Title: Mettl5 (Methyltransferase-like protein 5) in Rattus norvegicus

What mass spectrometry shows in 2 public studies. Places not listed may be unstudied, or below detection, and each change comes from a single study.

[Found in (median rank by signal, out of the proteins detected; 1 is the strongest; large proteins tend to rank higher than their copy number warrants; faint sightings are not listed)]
frontal cortex [#2500 of 4800 (1 study)]
INS-1E cells [#6000 of 10000 (1 study)]

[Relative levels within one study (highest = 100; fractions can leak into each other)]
fractions of INS-1E cells: cytoplasm 100, whole 31

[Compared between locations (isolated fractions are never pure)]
cytoplasm vs total lysate — Rattus norvegicus INS-1E cells — 2.4-fold higher (n=3)